== Probable endonuclease 4 (nfo), Bacillus subtilis [P54476] ==

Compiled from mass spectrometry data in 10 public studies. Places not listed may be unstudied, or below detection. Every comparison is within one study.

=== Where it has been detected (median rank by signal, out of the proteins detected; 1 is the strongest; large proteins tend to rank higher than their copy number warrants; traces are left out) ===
• cultured cells	no. 590 of 1700 (5 studies, 580 to 670)
• pellicle biofilm	no. 860 of 2500 (1 study)
• spores and germinating cells	no. 760 of 1500 (1 study)
• spores	no. 820 of 1500 (2 studies, 720 to 920)

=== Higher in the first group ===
• subtilin-induced IsaA production (2 h) vs non-induced, in cytosolic fraction of Bacillus subtilis 168 carrying pRAG3::isaA grown in LB medium: quantified only in IsaA induced (n=3)
• ymcA deletion vs wild type, late exponential phase, in Bacillus subtilis 168 cells grown in LB: 1.6-fold (n=4)
• ymcA deletion vs (p)ppGpp0 parent, late exponential phase, in Bacillus subtilis 168 cells grown in LB: 1.7-fold (n=4)

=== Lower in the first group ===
• 3% ethanol (60 min) vs untreated, in Bacillus subtilis PY79 wild-type cells: 2.7-fold (n=3)
• 3% ethanol (60 min) vs untreated, in stressosome deletion strain, in Bacillus subtilis PY79 cells with clean deletion of rsbRA-rsbS and all other stressosome components: 3.5-fold (n=3)
• 3% ethanol (60 min) vs untreated, in rsbRA/rsbS stop-codon strain, in Bacillus subtilis PY79 cells with stop codons in rsbRA and rsbS and deletion of other stressosome components: 3-fold (n=3)